## Cricetulus griseus Apolipoprotein A-I-binding protein (I79_009597)

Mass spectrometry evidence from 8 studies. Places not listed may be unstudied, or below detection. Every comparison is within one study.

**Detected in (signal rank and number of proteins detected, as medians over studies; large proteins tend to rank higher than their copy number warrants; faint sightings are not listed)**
  CHO-K1GS cells — rank 550 of 4700 (1 study)
  CHO cells — rank 560 of 1100 (1 study)
  CHO-K1 cells — rank 1100 of 3700 (4 studies, 570 to 1300)

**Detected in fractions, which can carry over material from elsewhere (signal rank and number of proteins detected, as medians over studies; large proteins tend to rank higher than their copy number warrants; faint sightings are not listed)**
  CHO cells, culture medium — rank 300 of 1400 (1 study)
  CHO cells, subcellular fractions pooled — rank 1200 of 4600 (1 study)

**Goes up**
  CHO-K1 cells from 2 L bioreactor fed-batch cultivations; day 7 vs day 3 of fed-batch cultivation: 2-fold (n=3)
  CHO-K1 suspension cells from bioreactor cultures; late death phase vs logarithmic phase: 10-fold (n=2)